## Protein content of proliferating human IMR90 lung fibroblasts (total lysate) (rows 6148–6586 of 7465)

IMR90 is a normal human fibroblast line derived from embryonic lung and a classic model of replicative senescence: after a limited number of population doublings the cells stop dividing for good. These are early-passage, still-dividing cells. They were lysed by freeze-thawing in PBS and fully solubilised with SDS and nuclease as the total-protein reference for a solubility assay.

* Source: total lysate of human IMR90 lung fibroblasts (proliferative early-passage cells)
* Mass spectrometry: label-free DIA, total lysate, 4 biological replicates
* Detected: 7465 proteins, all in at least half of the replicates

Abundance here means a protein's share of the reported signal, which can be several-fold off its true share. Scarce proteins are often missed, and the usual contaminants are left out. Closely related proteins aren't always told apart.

PEX5: 16 ppm; WDR62: 16 ppm; ANAPC5: 16 ppm; PGPEP1: 16 ppm; POM121C: 16 ppm; ZNF865: 16 ppm; MON1A: 16 ppm; GFAP: 16 ppm; AP4B1: 16 ppm; MMS22L: 16 ppm; RNF2: 16 ppm; DCUN1D4: 16 ppm; WDR7: 16 ppm.
STX17: 16 ppm; PHYHD1: 16 ppm; TANC1: 16 ppm; SPAG5: 16 ppm; WDR20: 16 ppm; TRPC4AP: 16 ppm; HAL: 16 ppm; APPBP2: 16 ppm; ANKH: 16 ppm; KIF13A: 16 ppm; CEP250: 16 ppm; DENND4A: 16 ppm; ACYP2: 16 ppm.
PCBP3: 16 ppm; ZBED1: 16 ppm; CROCC: 16 ppm; WDR45: 16 ppm; SYNJ1: 16 ppm; CIBAR1: 15 ppm; ANAPC10: 15 ppm; CYFIP2: 15 ppm; TBXAS1: 15 ppm; MKLN1: 15 ppm; SESN2: 15 ppm; DENND2B: 15 ppm; SMG7: 15 ppm.
FBH1: 15 ppm; WDR59: 15 ppm; CYRIA: 15 ppm; FBXL2: 15 ppm; RAB28: 15 ppm; NPHP3: 15 ppm; SMIM12: 15 ppm; FEZ2: 15 ppm; SKI: 15 ppm; ARHGEF11: 15 ppm; AMZ2: 15 ppm; SH3BP1: 15 ppm; CENATAC: 15 ppm.
TCF20: 15 ppm; COIL: 15 ppm; EXTL3: 15 ppm; METTL17: 15 ppm; ORC6: 15 ppm; TNIP1: 15 ppm; TOR2A: 15 ppm; USP25: 15 ppm; MSL1: 15 ppm; DPF3: 15 ppm; PRKCD: 15 ppm; C12orf57: 15 ppm; ALAS1: 15 ppm.
ATP8B2: 15 ppm; CAPN7: 15 ppm; SNX19: 15 ppm; BAP1: 15 ppm; INO80E: 15 ppm; TSC1: 15 ppm; CDR2L: 15 ppm; RTTN: 15 ppm; MAPK8: 15 ppm; ZDHHC8: 15 ppm; ROGDI: 15 ppm; MLPH: 15 ppm; GAS2L1: 15 ppm.
GLCCI1: 15 ppm; EPC1: 15 ppm; DUS3L: 15 ppm; PHF19: 15 ppm; CRYL1: 15 ppm; DUSP10: 15 ppm; CIZ1: 15 ppm; INCENP: 15 ppm; PIKFYVE: 15 ppm; CCP110: 15 ppm; HAUS3: 15 ppm; TUSC2: 15 ppm; HERC1: 15 ppm.
USP40: 15 ppm; PTPRM: 15 ppm; BCORL1: 15 ppm; ZNF316: 15 ppm; RELB: 15 ppm; RNF121: 15 ppm; WDR54: 15 ppm; USP16: 15 ppm; XIAP: 15 ppm; TLE4: 15 ppm; TRIM4: 15 ppm; NUDT8: 15 ppm; C14orf119: 14 ppm.
ALDH3B1: 14 ppm; PIP5K1C: 14 ppm; FRMD8: 14 ppm; EIF4ENIF1: 14 ppm; CRYBG1: 14 ppm; ELOA: 14 ppm; PMS2: 14 ppm; BUB1: 14 ppm; CRTC1: 14 ppm; PCM1: 14 ppm; SPATA2: 14 ppm; MTMR3: 14 ppm; HAUS1: 14 ppm.
IRS2: 14 ppm; CACTIN: 14 ppm; MLKL: 14 ppm; C2orf76: 14 ppm; WIPF2: 14 ppm; POLE2: 14 ppm; MCUB: 14 ppm; TAF6L: 14 ppm; CROT: 14 ppm; ZDHHC18: 14 ppm; CENPI: 14 ppm; GSTZ1: 14 ppm; APBB1: 14 ppm.
SLC26A11: 14 ppm; ATAD2: 14 ppm; OTUD5: 14 ppm; DCAF10: 14 ppm; ROR2: 14 ppm; KIF18A: 14 ppm; IFT140: 14 ppm; MAP4K3: 14 ppm; SYNE2: 14 ppm; OIP5: 14 ppm; ACP6: 14 ppm; GTF2H1: 14 ppm; WARS2: 14 ppm.
CRTC2: 14 ppm; LMBRD2: 14 ppm; ST3GAL4: 14 ppm; BIRC2: 14 ppm; RAD51C: 14 ppm; CXXC1: 14 ppm; ACOT1: 14 ppm; FBXO4: 14 ppm; ARHGEF18: 14 ppm; FBLN2: 14 ppm; FBXW9: 14 ppm; NIPBL: 14 ppm; KLF16: 14 ppm.
NUDT12: 14 ppm; CNNM4: 14 ppm; HOXA5: 14 ppm; NSMAF: 14 ppm; DCAF1: 14 ppm; NAV1: 14 ppm; ZNF277: 14 ppm; TYRO3: 14 ppm; A2ML1: 14 ppm; ABL1: 14 ppm; POLR3D: 14 ppm; TBX3: 14 ppm; FAT4: 14 ppm.
POMGNT2: 14 ppm; SAMD9: 14 ppm; CAMKK2: 14 ppm; SLC25A29: 14 ppm; SESTD1: 14 ppm; PARP2: 14 ppm; NSL1: 14 ppm; LRRC8D: 14 ppm; SKP2: 14 ppm; ATP12A: 14 ppm; EHBP1L1: 14 ppm; NLRP10: 14 ppm; YIPF2: 14 ppm.
ACVR2A: 14 ppm; PAPOLG: 14 ppm; UPRT: 14 ppm; HAUS8: 14 ppm; SMG1: 14 ppm; GTF2E2: 14 ppm; ZMYM1: 14 ppm; FLRT2: 14 ppm; B4GALT3: 14 ppm; ABCG2: 14 ppm; SNX21: 14 ppm; EPHX4: 13 ppm; MAP2K6: 13 ppm.
ACOX2: 13 ppm; GLMP: 13 ppm; JAM2: 13 ppm; FIGNL1: 13 ppm; ANAPC4: 13 ppm; TAF10: 13 ppm; TEP1: 13 ppm; ZMYM2: 13 ppm; SPHK2: 13 ppm; ZMYND8: 13 ppm; USP35: 13 ppm; ACTR8: 13 ppm; POC5: 13 ppm.
STXBP2: 13 ppm; BCL9L: 13 ppm; OXSM: 13 ppm; RANGRF: 13 ppm; KIAA0319L: 13 ppm; SLC22A17: 13 ppm; ST3GAL1: 13 ppm; TRAPPC9: 13 ppm; PLEKHG4: 13 ppm; F8A1: 13 ppm; CASP2: 13 ppm; BRF1: 13 ppm; RNFT1: 13 ppm.
POLB: 13 ppm; PEAK1: 13 ppm; NR2F6: 13 ppm; ZKSCAN1: 13 ppm; PTPN21: 13 ppm; SPDL1: 13 ppm; RSPRY1: 13 ppm; SLCO3A1: 13 ppm; PCBP4: 13 ppm; MOCS1: 13 ppm; DIP2A: 13 ppm; FAM234B: 13 ppm; SIRT6: 13 ppm.
ZNF318: 13 ppm; TIMM8B: 13 ppm; INPP5B: 13 ppm; KDM2B: 13 ppm; RABGAP1L: 13 ppm; NUCKS1: 13 ppm; FOXK2: 13 ppm; NFXL1: 13 ppm; ZDHHC3: 13 ppm; FKTN: 13 ppm; FOXF1: 13 ppm; HEATR6: 13 ppm; CARD10: 13 ppm.
SHKBP1: 13 ppm; UBR3: 13 ppm; TNK2: 13 ppm; WWC2: 13 ppm; ANKRD27: 13 ppm; PCF11: 13 ppm; MTFMT: 13 ppm; ZZEF1: 13 ppm; WDR73: 13 ppm; MON1B: 13 ppm; MGME1: 13 ppm; RAPGEF1: 13 ppm; CYTH1: 13 ppm.
GCC2: 13 ppm; DAAM2: 13 ppm; AP4E1: 13 ppm; TTC39C: 13 ppm; MED31: 13 ppm; LIN54: 13 ppm; PANK2: 13 ppm; TOP3B: 13 ppm; SNX7: 13 ppm; NFX1: 13 ppm; ACTR6: 13 ppm; DOCK4: 13 ppm; TOR3A: 13 ppm.
DCBLD1: 13 ppm; TPCN1: 13 ppm; SIPA1L3: 13 ppm; ENTPD5: 13 ppm; WDR19: 13 ppm; ZMIZ1: 13 ppm; ESF1: 13 ppm; DMD: 13 ppm; PIK3CB: 13 ppm; STK35: 13 ppm; TOM1L1: 13 ppm; SMC5: 13 ppm; TACC3: 13 ppm.
IQCB1: 12 ppm; XYLB: 12 ppm; TCEA3: 12 ppm; SCRN2: 12 ppm; TMEM237: 12 ppm; PPP1R3D: 12 ppm; BOD1L1: 12 ppm; UBR2: 12 ppm; PNMA1: 12 ppm; NOMO1: 12 ppm; EPB41L1: 12 ppm; NBEAL1: 12 ppm; FPGS: 12 ppm.
FOXP4: 12 ppm; CGAS: 12 ppm; APBA3: 12 ppm; RMND5A: 12 ppm; FAM171A1: 12 ppm; KATNB1: 12 ppm; SLMAP: 12 ppm; STRIP1: 12 ppm; AMIGO2: 12 ppm; TLCD3A: 12 ppm; ZNF24: 12 ppm; KDM4B: 12 ppm; CAMSAP1: 12 ppm.
F2RL2: 12 ppm; DGCR8: 12 ppm; CDK17: 12 ppm; HMGN1: 12 ppm; ITSN2: 12 ppm; SLC8A1: 12 ppm; PSMC3IP: 12 ppm; CHTF18: 12 ppm; NELFE: 12 ppm; GPATCH8: 12 ppm; KDM8: 12 ppm; DZIP3: 12 ppm; PJA2: 12 ppm.
CRADD: 12 ppm; SH3PXD2A: 12 ppm; DEF8: 12 ppm; FRRS1: 12 ppm; TNRC6A: 12 ppm; SP3: 12 ppm; RICTOR: 12 ppm; CIAO3: 12 ppm; BRD2: 12 ppm; PRAG1: 12 ppm; CIC: 12 ppm; GTPBP3: 12 ppm; DCP1B: 12 ppm.
SORL1: 12 ppm; NCBP2AS2: 12 ppm; LMCD1: 12 ppm; POLR3B: 12 ppm; PIK3R1: 12 ppm; METTL15: 12 ppm; INHBA: 12 ppm; MTRR: 12 ppm; INPP5A: 12 ppm; CERK: 12 ppm; SLC5A6: 12 ppm; ADCY9: 12 ppm; CHKB: 12 ppm.
WDR89: 12 ppm; HIGD1A: 12 ppm; ZNF800: 12 ppm; POSTN: 12 ppm; MAGI1: 12 ppm; KDM5A: 12 ppm; FBXL12: 12 ppm; PLPP6: 11 ppm; SYNRG: 11 ppm; USP28: 11 ppm; OGN: 11 ppm; SNAP47: 11 ppm; SUPT3H: 11 ppm.
OPHN1: 11 ppm; MCEE: 11 ppm; TARS3: 11 ppm; TTC19: 11 ppm; RREB1: 11 ppm; ARHGAP23: 11 ppm; HDHD3: 11 ppm; EYA3: 11 ppm; SLC9A1: 11 ppm; LARP1B: 11 ppm; ABHD13: 11 ppm; RMDN2: 11 ppm; DHTKD1: 11 ppm.
TMEM38B: 11 ppm; ACAP3: 11 ppm; SLC39A13: 11 ppm; NUSAP1: 11 ppm; USP34: 11 ppm; SASH1: 11 ppm; ZER1: 11 ppm; PLEKHF1: 11 ppm; GFOD2: 11 ppm; SREBF2: 11 ppm; PCNT: 11 ppm; UBE2E2: 11 ppm; LRIG3: 11 ppm.
PHF6: 11 ppm; AGAP1: 11 ppm; CMTR2: 11 ppm; VPS13A: 11 ppm; DYNC2H1: 11 ppm; PKP1: 11 ppm; TEX2: 11 ppm; WDR41: 11 ppm; DAXX: 11 ppm; CTTNBP2: 11 ppm; PIK3CD: 11 ppm; TTF2: 11 ppm; ANKRD11: 11 ppm.
ATM: 11 ppm; NFRKB: 11 ppm; CHRM2: 11 ppm; ARLN: 11 ppm; RWDD2B: 11 ppm; MIF4GD: 11 ppm; BTN3A3: 11 ppm; TLK2: 11 ppm; PAXBP1: 11 ppm; SDCCAG8: 11 ppm; ARB2A: 11 ppm; ELL: 11 ppm; PBX2: 11 ppm.
SGCE: 11 ppm; PKNOX1: 11 ppm; ARAP3: 11 ppm; PDZD8: 11 ppm; CTU1: 11 ppm; SOD3: 11 ppm; HMGCR: 11 ppm; MAP3K3: 11 ppm; SNX11: 11 ppm; RNF145: 11 ppm; FLCN: 11 ppm; TOX4: 11 ppm; VCAN: 11 ppm.
FBN2: 11 ppm; TDP2: 11 ppm; SMG9: 11 ppm; NSMCE2: 11 ppm; TXNDC11: 11 ppm; HEG1: 11 ppm; COL16A1: 11 ppm; SH3BP2: 11 ppm; UPF3B: 11 ppm; KIFC3: 11 ppm.